Zymomonas mobilis ZM4 proteome under aerobic versus anaerobic conditions in early stationary phase (rows 1–252 of 505)

Zymomonas mobilis ZM4, an ethanol-fermenting facultative anaerobe, was grown in rich glucose medium in bioreactors, either sparged with air or kept anaerobic. Cells were harvested one hour after the glucose was used up, at the start of stationary phase. The comparison shows which proteins differ with oxygen exposure at this stage.

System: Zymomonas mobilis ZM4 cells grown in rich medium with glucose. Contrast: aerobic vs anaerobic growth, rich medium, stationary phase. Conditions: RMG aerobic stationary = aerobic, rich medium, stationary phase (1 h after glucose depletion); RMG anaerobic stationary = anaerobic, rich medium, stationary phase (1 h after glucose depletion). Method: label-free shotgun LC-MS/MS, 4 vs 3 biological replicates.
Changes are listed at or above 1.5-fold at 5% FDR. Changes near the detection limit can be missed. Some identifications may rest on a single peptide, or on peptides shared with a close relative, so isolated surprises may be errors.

Of 1380 proteins tested, 258 were higher and 247 lower in “RMG aerobic stationary” than in “RMG anaerobic stationary”.

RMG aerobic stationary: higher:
Id	Description	Factor	Consistent replicates	q
ZMO1753	ferredoxin--NADP(+) reductase	23-fold	4/4	6e-09
ZMO1576	Short-chain dehydrogenase/reductase SDR	11-fold	4/4	9e-07
ZMO1732	Alkyl hydroperoxide reductase C	8.6-fold	4/4	2e-07
ZMOp33x021		8.4-fold	4/4	1e-06
ZMO1696	Zinc-type alcohol dehydrogenase-like protein	6.9-fold	4/4	5e-06
ZMO1541	Ferrous iron transport protein B	6.6-fold	4/4	8e-08
ZMO0425	FeS assembly ATPase SufC	6-fold	4/4	2e-07
ZMO0427	Cysteine desulfurase	5.9-fold	4/4	8e-08
ZMOp33x023		5.9-fold	4/4	1e-06
ZMO0426	SufBD protein	5.8-fold	4/4	4e-07
ZMO1402	Iron-sulfur cluster assembly accessory protein	5.8-fold	4/4	0.01
ZMO1872	DUF4230 domain-containing protein	5.6-fold	4/4	1e-07
ZMO0748	Cysteine synthase	5.5-fold	4/4	2e-07
ZMO1216	histidine kinase	5.3-fold	4/4	2e-06
ZMO0423	FeS assembly protein SufB	5.3-fold	4/4	3e-07
ZMOp33x018		5.2-fold	4/4	6e-07
ZMO0002	Aminotransferase class I and II	5.1-fold	4/4	0.0002
ZMO1945	Phenazine biosynthesis protein PhzF family	5.1-fold	4/4	3e-07
ccmE	Cytochrome c-type biogenesis protein CcmE	4.8-fold	4/4	5e-05
ZMO1603	Beta-lactamase hydrolase-like protein phosphatase-like domain-containing protein	4.8-fold	4/4	3e-07
ZMO1578	Short-chain dehydrogenase/reductase SDR	4.7-fold	4/4	6e-05
ZMO0309	Uncharacterized oxidoreductase YghA	4.6-fold	4/4	1e-07
dapE	Succinyl-diaminopimelate desuccinylase	4.6-fold	4/4	1e-07
ZMO0998		4.5-fold	4/4	1e-06
ZMO0037	PTS IIA-like nitrogen-regulatory protein PtsN	4.5-fold	4/4	1e-06
ZMO1711	PurR-regulated permease PerM	4.5-fold	4/4	0.0006
ZMO0428	FeS assembly SUF system protein	4.4-fold	4/4	2e-05
ZMO1456	Lysine exporter protein (LYSE/YGGA)	4.4-fold	4/4	0.0002
mutM	Formamidopyrimidine-DNA glycosylase	4.3-fold	4/4	2e-05
ZMO0753	Glutaredoxin	4.3-fold	4/4	2e-07
ZMO1334	YceI family protein	4.3-fold	4/4	2e-07
trpR	NAD(P)H dehydrogenase (quinone)	4.2-fold	4/4	5e-07
ZMO0693	OsmC family protein	4.2-fold	4/4	3e-07
ZMO1211	Pyridine nucleotide-disulfide oxidoreductase dimerization region	4.1-fold	4/4	2e-07
ZMO1754	Aldehyde Dehydrogenase	4.1-fold	4/4	2e-07
ZMOp33x012		4-fold	4/4	3e-06
ZMO0085	Methyl-accepting chemotaxis sensory transducer	3.9-fold	4/4	2e-07
ZMO0443	Ribonucleoside-diphosphate reductase subunit beta	3.9-fold	4/4	2e-07
ZMO1874	BolA family protein	3.9-fold	4/4	2e-05
ZMO1668	Disulfide bond formation protein DsbB	3.8-fold	4/4	0.0005
ZMO1261	Extracellular solute-binding protein family 3	3.8-fold	4/4	8e-05
ZMO1984	Aldo/keto reductase	3.8-fold	4/4	4e-05
ZMO1950	Aminotransferase	3.7-fold	4/4	5e-07
ZMO0754	Sterol-binding domain protein	3.7-fold	4/4	4e-05
ZMO1861	2-nitropropane dioxygenase NPD	3.6-fold	4/4	2e-07
ZMO0004		3.5-fold	4/4	1e-06
cysH	Phosphoadenosine 5'-phosphosulfate reductase	3.5-fold	4/4	1e-06
ZMO1060	Superoxide dismutase	3.5-fold	4/4	4e-07
ZMO1113	FAD-dependent pyridine nucleotide-disulfide oxidoreductase	3.4-fold	4/4	2e-07
ddh	2-hydroxyacid dehydrogenase homolog	3.4-fold	4/4	5e-06
ZMO1039	Ribonucleoside-diphosphate reductase	3.3-fold	4/4	4e-07
ZMO1885	NADH:flavin oxidoreductase/NADH oxidase	3.3-fold	4/4	2e-07
ZMO1007	Uncharacterized protein	3.3-fold	4/4	5e-07
ZMO1065	Phage shock protein C, PspC	3.3-fold	4/4	2e-05
cysD	Sulfate adenylyltransferase subunit 2	3.2-fold	4/4	3e-07
ZMO0495	Translocation and assembly module TamB C-terminal domain-containing protein	3.2-fold	4/4	0.02
cysG	Siroheme synthase	3.1-fold	4/4	1e-06
ZMO1389	Cytochrome c biogenesis protein transmembrane region	3.1-fold	4/4	3e-06
ZMO0256		3.1-fold	4/4	2e-05
uvrA	UvrABC system protein A	3.1-fold	4/4	3e-07
ZMO0429	Iron-sulfur cluster assembly accessory protein	3-fold	4/4	5e-06
ZMO1401	Exodeoxyribonuclease III Xth	3-fold	4/4	7e-07
ZMO0215	5-formyltetrahydrofolate cyclo-ligase	3-fold	4/4	1e-05
ZMO0038		3-fold	4/4	6e-06
ZMO0479	Peptidoglycan-binding LysM	3-fold	4/4	0.02
ZMO1800	Phenazine biosynthesis protein PhzF family	3-fold	4/4	3e-06
ZMO1373	Uncharacterized protein	3-fold	4/4	4e-06
ZMO1949	Ribosyldihydronicotinamide dehydrogenase (Quinone)	2.9-fold	4/4	5e-05
ZMO1561	Short-chain dehydrogenase/reductase SDR	2.9-fold	4/4	4e-06
ZMO1563	Salt-induced outer membrane protein	2.9-fold	4/4	0.0002
ZMO1992	Carboxymethylenebutenolidase	2.9-fold	4/4	1e-05
uvrB	UvrABC system protein B	2.9-fold	4/4	6e-06
cysJ	Sulfite reductase [NADPH] flavoprotein alpha-component	2.8-fold	4/4	1e-06
ZMOp36x048		2.8-fold	4/4	7e-06
ZMO1944	Transcriptional regulator, GntR family with aminotransferase domain	2.7-fold	4/4	5e-06
ZMO1064	Phage shock protein B	2.7-fold	4/4	0.0004
ZMO0286	26 kDa periplasmic immunogenic protein	2.7-fold	4/4	3e-06
ZMO1424		2.6-fold	4/4	2e-07
ZMO0490	Oligopeptidase B	2.6-fold	4/4	9e-07
ZMO1475	TonB-dependent receptor plug	2.6-fold	4/4	3e-05
ZMO0994	Late embryogenesis abundant protein	2.6-fold	4/4	0.0002
ZMO1611	DUF3618 domain-containing protein	2.6-fold	4/4	0.0002
ZMO1063	Phage shock protein A, PspA	2.5-fold	4/4	5e-05
ZMO1873	Glutaredoxin	2.5-fold	4/4	0.0003
ZMO0247	Heat shock protein HslVU, ATPase subunit HslU	2.5-fold	4/4	1e-06
ZMO0311		2.5-fold	4/4	2e-05
ZMO1344	Aldo/keto reductase	2.5-fold	4/4	8e-06
ZMO1781	MscS Mechanosensitive ion channel	2.5-fold	4/4	8e-06
ZMO1133	Carbonic anhydrase	2.5-fold	4/4	5e-07
ZMO1540	FeoA family protein	2.5-fold	4/4	0.02
ZMO0836		2.5-fold	4/4	1e-06
ZMO0740	CsbD family protein	2.4-fold	4/4	2e-05
ZMO1705	Thioredoxin domain protein	2.4-fold	4/4	8e-07
ZMO0976	Mutant aldo/keto reductase	2.4-fold	4/4	3e-07
ZMO1641	DUF4136 domain-containing protein	2.4-fold	4/4	2e-06
ZMOp33x015		2.3-fold	4/4	1e-05
ZMO1164	Phosphate regulon transcriptional regulatory protein PhoB	2.3-fold	4/4	3e-05
ZMO0072	NHL repeat-containing protein	2.3-fold	4/4	2e-06
ZMO1341	Metalloprotease	2.3-fold	4/4	7e-06
ZMO1776	Aminopeptidase	2.3-fold	4/4	1e-06
ZMO1410	Bacterioferritin	2.3-fold	4/4	8e-06
ZMO1721	Glyoxalase/bleomycin resistance protein/dioxygenase	2.3-fold	4/4	0.0001
ZMO1131	Cyclase/dehydrase	2.3-fold	4/4	0.009
ZMO0043	Nucleoside triphosphate pyrophosphatase	2.3-fold	4/4	0.003
ZMO1485	Deoxyguanosinetriphosphate triphosphohydrolase	2.3-fold	4/4	1e-06
ZMO0031	TonB-dependent receptor	2.2-fold	4/4	0.02
ZMO1767	UTP--glucose-1-phosphate uridylyltransferase	2.2-fold	4/4	6e-07
ZMO1162	histidine kinase	2.2-fold	4/4	0.0001
ZMO1648	Type-5 uracil-DNA glycosylase	2.2-fold	4/4	4e-05

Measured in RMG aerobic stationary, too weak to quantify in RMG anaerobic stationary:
Id	Protein	Replicates detected
ZMO0101	NAD-dependent epimerase/dehydratase	4/4
ZMO0678	Nitroreductase	4/4
ZMO1463	TonB-dependent receptor	4/4
ZMO1822	TonB-dependent siderophore receptor	4/4
ZMO1983	SMP-30/Gluconolaconase/LRE domain protein	4/4
ZMO1851	Flavodoxin	4/4
ZMOp33x026		4/4
ZMO0674	Cupin domain-containing protein	4/4
ZMO1849	Alginate export domain-containing protein	4/4
ZMOp33x002		4/4
ZMO1403	Peptidase M23	4/4
ZMO0290	DUF445 domain-containing protein	4/4
ZMO1670	Uncharacterized protein	4/4
ZMO1372	Short-chain dehydrogenase/reductase SDR	4/4
ZMO0901	Phage protein	4/4
ZMO1631	TonB-dependent siderophore receptor	4/4
yacG	DNA gyrase inhibitor YacG	4/4
ZMO1495	Corrinoid adenosyltransferase	4/4

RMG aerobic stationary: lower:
Id	Protein	Factor	Consistent replicates	q
ZMO1925	Peptidase U32	38-fold	3/3	1e-05
ZMO0889	Aldose 1-epimerase	19-fold	4/4	0.0003
ZMO1924		15-fold	4/4	7e-05
ZMO1530	KpsF/GutQ family protein	14-fold	2/2	0.0002
ZMO1026	Uncharacterized protein	12-fold	2/2	3e-05
ZMO0508	GCN5-related N-acetyltransferase	11-fold	2/2	7e-06
ZMO1842	FAD:protein FMN transferase	9.1-fold	3/3	0.0001
sacB	Levansucrase	7.5-fold	4/4	0.003
ZMO0801	Secretion protein HlyD family protein	7.1-fold	4/4	8e-05
ZMO1813		7-fold	3/3	6e-06
ZMO0371	Aspartate racemase	6.4-fold	3/3	0.001
ZMO0430	Pyrimidine 5'-nucleotidase	6.3-fold	3/3	4e-06
ZMO1570	Formate acetyltransferase	6-fold	4/4	2e-07
ZMO1287	Glycosyl transferase group 1	5.1-fold	4/4	8e-07
ZMO0021	4Fe-4S ferredoxin-type domain-containing protein	4.8-fold	4/4	2e-07
thiC	Phosphomethylpyrimidine synthase	4.8-fold	4/4	8e-07
ZMO1025	Anaerobic ribonucleoside-triphosphate reductase	4.8-fold	4/4	1e-05
ZMO0604	Flagellin domain protein	4.5-fold	4/4	0.0007
ZMO1432	Fusaric acid resistance protein conserved region	4.5-fold	3/3	0.0008
ZMO0137	Sel1 domain protein repeat-containing protein	4.4-fold	4/4	2e-05
ZMO0039		4.4-fold	3/3	2e-05
ZMO1922	Capsule polysaccharide biosynthesis protein	4.4-fold	3/3	2e-06
gnl	Gluconolactonase	4.3-fold	4/4	1e-06
ZMO0925	Cold-shock DNA-binding domain protein	4.1-fold	4/4	5e-06
hcp	Hydroxylamine reductase	4-fold	4/4	0.0001
ZMO0128	TonB-dependent receptor	3.8-fold	4/4	0.0006
miaB	tRNA-2-methylthio-N(6)-dimethylallyladenosine synthase	3.7-fold	4/4	0.002
ZMO0020	LUD domain-containing protein	3.7-fold	3/3	0.003
ZMO1557		3.7-fold	4/4	3e-06
ZMO1622		3.6-fold	4/4	8e-06
hpnD	Presqualene diphosphate synthase	3.6-fold	4/4	3e-07
ZMO0687	Thiamine pyrophosphate protein TPP binding domain protein	3.5-fold	4/4	1e-07
ZMO0022	Cysteine-rich domain-containing protein	3.5-fold	4/4	8e-07
ZMO1536	ATPase involved in DNA repair	3.4-fold	4/4	0.02
ZMO0548	histidine kinase	3.4-fold	3/3	8e-05
dxs2	1-deoxy-D-xylulose-5-phosphate synthase 2	3.2-fold	4/4	1e-05
ZMO0798	RND efflux system, outer membrane lipoprotein, NodT family	3.2-fold	4/4	6e-06
shc	Squalene--hopene cyclase	3.1-fold	4/4	4e-05
ZMO1845	PhnA protein	3-fold	4/4	2e-05
ZMO0874	Hopanoid biosynthesis associated radical SAM protein HpnH	3-fold	4/4	3e-06
gfo	Glucose--fructose oxidoreductase	2.9-fold	4/4	4e-06
ZMO0011	RiboL-PSP-HEPN domain-containing protein	2.9-fold	4/4	1e-05
ZMO0894	NERD domain protein	2.9-fold	3/3	0.0001
ZMO0361	Transporter	2.9-fold	4/4	0.004
ZMO0910	ABC transporter related protein	2.9-fold	4/4	0.0004
ZMO1417	DEAD/DEAH box helicase domain protein	2.9-fold	4/4	6e-05
ZMO1682	Aminotransferase	2.9-fold	4/4	8e-07
ZMO1746	Methionine synthase	2.7-fold	4/4	9e-06
ZMO0026	Sel1 domain protein repeat-containing protein	2.7-fold	2/2	0.0001
rlmN	Dual-specificity RNA methyltransferase RlmN	2.7-fold	4/4	2e-05
dnaA	Chromosomal replication initiator protein DnaA	2.7-fold	3/3	0.001
ZMO1317	Thymidylate kinase	2.6-fold	3/3	0.0005
fhs	Formate--tetrahydrofolate ligase	2.6-fold	4/4	3e-07
ZMO2012	Carrier domain-containing protein	2.6-fold	4/4	0.0001
leuB	3-isopropylmalate dehydrogenase	2.6-fold	4/4	4e-07
ZMO1745	Methionine synthase	2.5-fold	4/4	7e-07
ZMO1569	Pyruvate formate-lyase-activating enzyme	2.5-fold	4/4	0.002
ZMO1921		2.5-fold	4/4	0.01
ZMO1117	Glutamate synthase [NADPH] large chain	2.5-fold	4/4	3e-07
ZMO0124	ATPase-like protein	2.4-fold	3/3	0.0001
rimO	Ribosomal protein uS12 methylthiotransferase RimO	2.4-fold	4/4	2e-06
ZMO0656	Phosphoribosyltransferase	2.4-fold	4/4	8e-06
ZMO0631	Sigma54 specific transcriptional regulator, Fis family	2.4-fold	4/4	0.004
atpH	ATP synthase subunit delta	2.4-fold	4/4	0.002
ZMO0221	Transcriptional regulator, CarD family	2.4-fold	4/4	0.0008
ZMO1681	Uncharacterized transporter ZMO1681	2.4-fold	3/3	0.0003
ZMO1669		2.4-fold	4/4	6e-05
ZMO0695	Uncharacterized protein	2.4-fold	4/4	0.01
ZMO0776	Methyltransferase type 12	2.3-fold	4/4	4e-06
clpS	ATP-dependent Clp protease adapter protein ClpS	2.3-fold	4/4	6e-05
ZMO1242	Uncharacterized protein ZMO1242	2.3-fold	4/4	0.0001
ZMO1116	Glutamate synthase, small subunit	2.3-fold	4/4	2e-06
ZMO1231	Single-stranded-DNA-specific exonuclease RecJ	2.3-fold	4/4	0.0003
ispH	4-hydroxy-3-methylbut-2-enyl diphosphate reductase	2.3-fold	4/4	2e-05
ZMO0634	Flagellar M-ring protein FliF	2.3-fold	4/4	8e-05
phoC	Acid phosphatase	2.3-fold	4/4	5e-05
ZMO0114	Glutamine amidotransferase of anthranilate synthase	2.3-fold	4/4	2e-05
ZMO0847	Carbohydrate-selective porin OprB	2.3-fold	4/4	4e-06
rpoZ	DNA-directed RNA polymerase subunit omega	2.3-fold	4/4	0.0007
ZMO1522	TonB-dependent receptor	2.3-fold	4/4	2e-06
ZMO0756	TPR repeat-containing protein	2.2-fold	4/4	3e-06
glmM	Phosphoglucosamine mutase	2.2-fold	4/4	2e-05
ZMO1127	tRNA-dihydrouridine synthase	2.2-fold	4/4	0.0001
ZMO0784		2.2-fold	4/4	0.002
tilS	tRNA(Ile)-lysidine synthase	2.2-fold	2/2	0.001
ZMO1000		2.2-fold	4/4	4e-07
ZMO1694	TonB-dependent receptor	2.1-fold	4/4	3e-06
ZMO0456	Ferredoxin	2.1-fold	4/4	0.0006
atpG	ATP synthase gamma chain	2.1-fold	4/4	6e-05
ZMO1321		2.1-fold	4/4	2e-06
trpC	Indole-3-glycerol phosphate synthase	2.1-fold	4/4	4e-05
tsaD	tRNA N6-adenosine threonylcarbamoyltransferase	2.1-fold	4/4	0.0002
ZMO0605	Flagellar hook-associated protein 1	2-fold	4/4	0.0003
pdxH	Pyridoxine/pyridoxamine 5'-phosphate oxidase	2-fold	4/4	2e-05
ZMO0571	Binding-protein-dependent transport systems inner membrane component	2-fold	4/4	0.004
ZMO1812		2-fold	4/4	0.0003
ZMO1511	DUF4167 domain-containing protein	2-fold	4/4	1e-05
ZMO2014	Uncharacterized protein	2-fold	4/4	9e-05
ZMO0573	Glutaredoxin, GrxB family	2-fold	4/4	0.0007
ZMO0797	Short-chain dehydrogenase/reductase SDR	2-fold	4/4	2e-06
ZMO1871		2-fold	4/4	4e-06
ZMO0636	Flagellar assembly protein FliH	2-fold	4/4	0.002
ZMO1268	DNA-binding MarR family transcriptional regulator	2-fold	4/4	0.001
ZMO1272	Succinylglutamic semialdehyde dehydrogenase	2-fold	4/4	4e-05
ZMO1107	Transcriptional regulator, AsnC family	2-fold	4/4	6e-06
plsX	Phosphate acyltransferase	2-fold	4/4	9e-06
ZMO1554	Ribosomal RNA small subunit methyltransferase E	1.9-fold	4/4	0.0002
ZMO1414	Peptidase M22 glycoprotease	1.9-fold	4/4	0.03

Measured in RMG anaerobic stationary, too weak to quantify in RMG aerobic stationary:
Id	Protein name	Replicates detected
ZMO1143	Chloramphenicol acetyltransferase	3/3
ZMO1818	4Fe-4S ferredoxin iron-sulfur binding domain protein	3/3
ZMO1399	Fatty acid hydroxylase	3/3
ZMO0868	Hopene-associated glycosyltransferase HpnB	3/3
ZMO1884		3/3
dxs1	1-deoxy-D-xylulose-5-phosphate synthase 1	3/3
ZMO0659	HAD-superfamily subfamily IB hydrolase, TIGR01490	3/3
ZMO1276	Uncharacterized protein	3/3
ZMO0033	UPF0260 protein ZMO0033	3/3
ZMO0110	Glycosyl transferase family 2	3/3
ZMO1477	Uncharacterized protein	3/3
ZMO0506	Class I peptide chain release factor	3/3
ZMO2026	Uncharacterized protein	3/3
ZMO0950	GCN5-related N-acetyltransferase	3/3
ZMO0718		3/3
ZMO0800	ABC transporter related protein	3/3
ZMO0387	Phage major head protein	3/3

Cells grown with air hold more SUF iron–sulfur cluster assembly proteins, an iron–sulfur cluster assembly accessory protein, alkyl hydroperoxide reductase C and a ferrous iron transporter, all consistent with oxidative stress. Formate acetyltransferase, the anaerobic ribonucleoside-triphosphate reductase and hydroxylamine reductase are lower, as expected for enzymes suited to anoxic conditions.